== MRS2-11 Magnesium transporter MRS2-11, chloroplastic in Arabidopsis thaliana ==

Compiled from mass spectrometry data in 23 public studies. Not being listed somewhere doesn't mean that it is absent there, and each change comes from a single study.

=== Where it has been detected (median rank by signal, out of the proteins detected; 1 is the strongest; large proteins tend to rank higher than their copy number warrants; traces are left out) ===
rosette — no. 1800 of 4600 (2 studies, 1000 to 2600)
seedling — no. 2000 of 4500 (8 studies, middle half 1800 to 2400)
leaf — no. 1900 of 3200 (2 studies, 1900 to 2000)
shoot — no. 2500 of 4400 (5 studies, 1800 to 4000)
whole plant — no. 3100 of 6500 (3 studies, 2300 to 3900)
leaf epidermis — no. 2400 of 3700 (1 study)
seed — no. 5200 of 7800 (1 study)

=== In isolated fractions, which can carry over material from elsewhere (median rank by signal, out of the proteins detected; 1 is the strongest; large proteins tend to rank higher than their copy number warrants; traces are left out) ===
shoot, thylakoids — no. 540 of 2600 (1 study)

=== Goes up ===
clpc1 mutant vs wild type — seedlings of Arabidopsis thaliana Col-0 — 1.6× (n=3)
24 h white light vs 0 h (etiolated) — whole seedlings of Arabidopsis thaliana Col-0 grown 3 days in the dark — 5.1× (n=3)
48 h white light vs 0 h (etiolated) — whole seedlings of Arabidopsis thaliana Col-0 grown 3 days in the dark — 5.8× (n=3)
72 h white light vs 0 h (etiolated) — whole seedlings of Arabidopsis thaliana Col-0 grown 3 days in the dark — 10× (n=3)
96 h white light vs 0 h (etiolated) — whole seedlings of Arabidopsis thaliana Col-0 grown 3 days in the dark — 7.8× (n=3)

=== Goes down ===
pNHP2 line vs wild type — leaves of 28-day-old Arabidopsis thaliana plants — 1.7× (n=3)
bpg2 mutant with heterozygous uS10c deletion vs wild type — 3-day-old Arabidopsis thaliana seedlings — 2.2× (n=3)
nitrogen starvation vs control with nitrogen — Arabidopsis thaliana Col-0 plants — 120× (n=4)
nitrogen starvation vs control with nitrogen, in atg8 nine-gene mutant — Arabidopsis thaliana plants — quantified only in atg8 control (n=4)